# Macaca mulatta MAPK10 – Stress-activated protein kinase JNK

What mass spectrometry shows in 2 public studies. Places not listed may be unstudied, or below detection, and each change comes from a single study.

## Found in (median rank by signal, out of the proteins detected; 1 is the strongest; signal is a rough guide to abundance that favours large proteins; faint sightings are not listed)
hippocampus; #860 of 5800 (1 study)
superior temporal gyrus; #930 of 6000 (1 study)
supramarginal gyrus; #1100 of 6200 (1 study)
hypothalamus; #1300 of 6100 (1 study)
frontal pole; #1300 of 6000 (1 study)
primary visual cortex; #790 of 1200 (1 study)
entorhinal cortex; #820 of 1300 (1 study)